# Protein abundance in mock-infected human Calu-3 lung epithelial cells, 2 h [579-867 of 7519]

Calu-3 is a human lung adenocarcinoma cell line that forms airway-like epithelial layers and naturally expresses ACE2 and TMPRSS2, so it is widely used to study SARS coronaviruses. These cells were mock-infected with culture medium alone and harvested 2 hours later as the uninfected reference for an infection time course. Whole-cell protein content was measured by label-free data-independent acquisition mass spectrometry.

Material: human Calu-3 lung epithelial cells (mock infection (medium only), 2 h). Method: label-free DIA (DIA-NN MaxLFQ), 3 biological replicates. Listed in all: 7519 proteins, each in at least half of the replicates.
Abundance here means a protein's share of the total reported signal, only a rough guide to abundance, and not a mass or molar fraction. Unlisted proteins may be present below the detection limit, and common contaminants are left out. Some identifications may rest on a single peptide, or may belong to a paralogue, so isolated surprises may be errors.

579. PDCD5; 0.03%
580. RCC1; 0.03%
581. PLPBP; 0.03%
582. C1QBP; 0.03%
583. MRTO4; 0.03%
584. PSME3; 0.03%
585. BZW2; 0.03%
586. RPL30; 0.03%
587. IGF2BP3; 0.03%
588. PFDN2; 0.03%
589. EIF4A3; 0.03%
590. EIF3F; 0.03%
591. SRSF6; 0.03%
592. ACTBL2; 0.03%
593. ERH; 0.03%
594. ELAVL1; 0.03%
595. ARPC2; 0.029%
596. SERPINH1; 0.029%
597. RPS17; 0.029%
598. USP14; 0.029%
599. UBE2I; 0.029%
600. PLS3; 0.029%
601. JPT1; 0.029%
602. NANS; 0.029%
603. NUDT21; 0.029%
604. LMNB2; 0.029%
605. CTNND1; 0.029%
606. CYB5R3; 0.029%
607. DERL1; 0.029%
608. ATP5F1C; 0.029%
609. COX6C; 0.029%
610. RBM3; 0.029%
611. USP5; 0.029%
612. MBOAT7; 0.029%
613. LBR; 0.029%
614. PSAT1; 0.028%
615. CEP290; 0.028%
616. PACSIN2; 0.028%
617. ACAT2; 0.028%
618. PSMC4; 0.028%
619. CLINT1; 0.028%
620. SERPINB5; 0.028%
621. FAM3C; 0.028%
622. BTF3; 0.028%
623. CYCS; 0.028%
624. PRPF19; 0.028%
625. ACAT1; 0.028%
626. HNRNPH3; 0.028%
627. PDLIM1; 0.028%
628. RAD23B; 0.028%
629. ALYREF; 0.028%
630. ABCE1; 0.028%
631. RNPEP; 0.028%
632. GLRX3; 0.028%
633. HSPH1; 0.028%
634. DPYSL2; 0.028%
635. RDH11; 0.027%
636. IMPDH2; 0.027%
637. PRDX4; 0.027%
638. SNRPA1; 0.027%
639. ANP32E; 0.027%
640. SEC61A1; 0.027%
641. ESYT1; 0.027%
642. EBP; 0.027%
643. EIF3E; 0.027%
644. FARSB; 0.027%
645. GSS; 0.027%
646. SAE1; 0.027%
647. TSPAN3; 0.027%
648. TMED2; 0.027%
649. PNP; 0.027%
650. VPS29; 0.027%
651. STT3B; 0.027%
652. APEX1; 0.027%
653. SARNP; 0.027%
654. RTN3; 0.027%
655. ASPH; 0.027%
656. FKBP3; 0.027%
657. TXNDC5; 0.027%
658. PRKDC; 0.027%
659. ISOC1; 0.027%
660. CAPZA2; 0.026%
661. API5; 0.026%
662. TM9SF4; 0.026%
663. TFAM; 0.026%
664. BZW1; 0.026%
665. MYO6; 0.026%
666. PDLIM7; 0.026%
667. EIF3G; 0.026%
668. PSMD1; 0.026%
669. TMEM97; 0.026%
670. ECHS1; 0.026%
671. BUB3; 0.026%
672. MESD; 0.026%
673. KHSRP; 0.026%
674. ANXA10; 0.026%
675. COMT; 0.026%
676. EIF4EBP1; 0.026%
677. ATXN10; 0.026%
678. ATP5PB; 0.025%
679. PSMD8; 0.025%
680. EMD; 0.025%
681. EPPK1; 0.025%
682. FUBP3; 0.025%
683. TMX1; 0.025%
684. GNAS; 0.025%
685. CAPRIN1; 0.025%
686. ARL6IP5; 0.025%
687. RAB1B; 0.025%
688. SCP2; 0.025%
689. MTAP; 0.025%
690. AP2M1; 0.025%
691. ITGA3; 0.025%
692. NAPRT; 0.025%
693. SCARB2; 0.025%
694. PDHA1; 0.025%
695. BSG; 0.025%
696. CNPY2; 0.025%
697. IARS1; 0.025%
698. SLC7A5; 0.025%
699. SEC11A; 0.024%
700. SLC25A6; 0.024%
701. MRPL12; 0.024%
702. GFM1; 0.024%
703. NIPSNAP2; 0.024%
704. C3; 0.024%
705. ACOT7; 0.024%
706. CORO1B; 0.024%
707. H1-0; 0.024%
708. RBM8A; 0.024%
709. DDX6; 0.024%
710. NSF; 0.024%
711. UQCR10; 0.024%
712. TRA2B; 0.024%
713. TOR1AIP1; 0.024%
714. GLUD1; 0.024%
715. IER3IP1; 0.024%
716. TPT1; 0.024%
717. FEN1; 0.024%
718. SNRPA; 0.024%
719. ARHGAP1; 0.024%
720. IARS2; 0.024%
721. STX7; 0.024%
722. SMS; 0.024%
723. TM9SF3; 0.024%
724. RAB15; 0.024%
725. DNAJA2; 0.024%
726. AIFM1; 0.024%
727. CLTA; 0.024%
728. COX5A; 0.023%
729. GALNT3; 0.023%
730. PSMC5; 0.023%
731. PSMD3; 0.023%
732. SEPTIN7; 0.023%
733. SLC1A5; 0.023%
734. CCDC6; 0.023%
735. CTSE; 0.023%
736. TSN; 0.023%
737. HMGB3; 0.023%
738. MTHFD2; 0.023%
739. IPO7; 0.023%
740. SERPINB2; 0.023%
741. SLC25A24; 0.023%
742. TAPBP; 0.023%
743. ACAA2; 0.023%
744. MARS1; 0.023%
745. UGP2; 0.023%
746. ACP1; 0.023%
747. FDFT1; 0.023%
748. ADAT1; 0.023%
749. DSG2; 0.023%
750. ADSS2; 0.023%
751. SNX3; 0.023%
752. GDI1; 0.023%
753. HDLBP; 0.023%
754. MLEC; 0.023%
755. CD47; 0.023%
756. NOP56; 0.022%
757. ARPC1B; 0.022%
758. COPB1; 0.022%
759. KPNA2; 0.022%
760. ARMC8; 0.022%
761. DDB1; 0.022%
762. ARCN1; 0.022%
763. DLD; 0.022%
764. ALDH1A2; 0.022%
765. EPB41L2; 0.022%
766. PEPD; 0.022%
767. ADK; 0.022%
768. GSTK1; 0.022%
769. FKBP1A; 0.022%
770. PPP1CB; 0.022%
771. ARF5; 0.022%
772. DNAJB11; 0.022%
773. CYRIB; 0.022%
774. GOLM1; 0.022%
775. RTCB; 0.022%
776. UGGT1; 0.022%
777. COX5B; 0.022%
778. TBCB; 0.022%
779. HMGB2; 0.022%
780. TUBA1C; 0.022%
781. DCTPP1; 0.022%
782. TMEM109; 0.022%
783. OTUB1; 0.022%
784. VAPB; 0.022%
785. PARP1; 0.022%
786. ADH5; 0.022%
787. PSMD14; 0.022%
788. CORO1C; 0.022%
789. STAU1; 0.022%
790. CD2AP; 0.022%
791. AIMP1; 0.021%
792. TMED5; 0.021%
793. HNRNPUL1; 0.021%
794. GALNT2; 0.021%
795. GPD2; 0.021%
796. SF3B1; 0.021%
797. DDX5; 0.021%
798. UGT1A6; 0.021%
799. MAT2B; 0.021%
800. DARS2; 0.021%
801. ADAR; 0.021%
802. PFDN5; 0.021%
803. PSMD12; 0.021%
804. LARS1; 0.021%
805. RPL13A; 0.021%
806. ZYX; 0.021%
807. ERP44; 0.021%
808. NMT1; 0.021%
809. NASP; 0.021%
810. NAP1L4; 0.021%
811. RAP2B; 0.021%
812. EPS8L2; 0.021%
813. AP2B1; 0.021%
814. TACSTD2; 0.021%
815. CMAS; 0.021%
816. ZNF207; 0.021%
817. CD74; 0.021%
818. THEM6; 0.021%
819. JPT2; 0.021%
820. APEH; 0.021%
821. IDI1; 0.02%
822. SF3A1; 0.02%
823. PAFAH1B3; 0.02%
824. SUMO1; 0.02%
825. RBM14; 0.02%
826. ELOB; 0.02%
827. SLC25A11; 0.02%
828. PSMD7; 0.02%
829. HP1BP3; 0.02%
830. PSMD13; 0.02%
831. CLTB; 0.02%
832. PPL; 0.02%
833. MAP2K1; 0.02%
834. LSM8; 0.02%
835. MANF; 0.02%
836. PGM1; 0.02%
837. TECR; 0.02%
838. GLS; 0.02%
839. IDH3A; 0.02%
840. VASP; 0.02%
841. SARG; 0.02%
842. S100A13; 0.02%
843. ACTA1; 0.02%
844. GSDMB; 0.02%
845. BCLAF1; 0.02%
846. AHNAK2; 0.02%
847. SORD; 0.02%
848. BAG6; 0.02%
849. EFTUD2; 0.02%
850. ATXN2L; 0.02%
851. ALDH9A1; 0.02%
852. SPCS2; 0.02%
853. SERPINB9; 0.02%
854. EIF2A; 0.02%
855. TES; 0.02%
856. MCM5; 0.02%
857. SLC12A2; 0.02%
858. KYNU; 0.019%
859. SPCS3; 0.019%
860. UBA2; 0.019%
861. CRKL; 0.019%
862. EIF4E; 0.019%
863. PGRMC2; 0.019%
864. ETHE1; 0.019%
865. TRIM25; 0.019%
866. ASL; 0.019%
867. DERA; 0.019%